## Bos taurus CTNNA2 – Alpha N-catenin

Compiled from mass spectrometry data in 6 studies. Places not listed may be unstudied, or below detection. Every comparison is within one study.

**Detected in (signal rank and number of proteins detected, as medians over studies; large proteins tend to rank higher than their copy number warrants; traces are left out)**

- arcuate nucleus	#190 of 4300 (1 study)
- cerebral cortex	#520 of 1200 (1 study)
- anterior pituitary	#1500 of 3800 (1 study)
- testis	#1700 of 4400 (1 study)

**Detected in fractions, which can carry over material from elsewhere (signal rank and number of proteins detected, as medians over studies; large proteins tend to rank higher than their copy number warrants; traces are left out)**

- lens cortex, insoluble fraction	#80 of 1200 (1 study)
- uterine fluid, extracellular vesicles	#630 of 2100 (1 study)

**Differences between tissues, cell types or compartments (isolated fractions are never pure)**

- outer cortex region 1 vs outer cortex region 2 — insoluble fraction of lens cortex fiber cells from bovine lenses — 2.7-fold lower (n=4)